Macaca fascicularis ADSL (Adenylosuccinate lyase) [Q8HXY5]

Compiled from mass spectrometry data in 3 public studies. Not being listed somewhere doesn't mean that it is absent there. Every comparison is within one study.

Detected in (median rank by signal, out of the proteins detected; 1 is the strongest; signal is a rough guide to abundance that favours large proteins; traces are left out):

- sperm | rank 700 of 1500 (1 study)
- cerebral cortex | rank 2100 of 5300 (1 study)
- spinal cord | rank 2400 of 5200 (1 study)
- liver | rank 2400 of 4300 (1 study)